**H16_A1121, C-type cytochrome, Cupriavidus necator**

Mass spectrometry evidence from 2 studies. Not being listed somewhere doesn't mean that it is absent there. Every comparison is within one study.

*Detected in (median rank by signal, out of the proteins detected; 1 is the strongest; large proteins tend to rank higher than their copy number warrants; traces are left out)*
- cultured cells; no. 190 of 4100 (1 study)

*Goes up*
- Cupriavidus necator H16 strain 2071 autotrophic cultures; 5% CO2 vs 0.05% CO2: 3.9x (n=3)

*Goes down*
- Cupriavidus necator H16 cells from substrate-limited chemostats; dilution rate 0.25 per h vs 0.05 per h, both fructose-limited: 2x (n=4)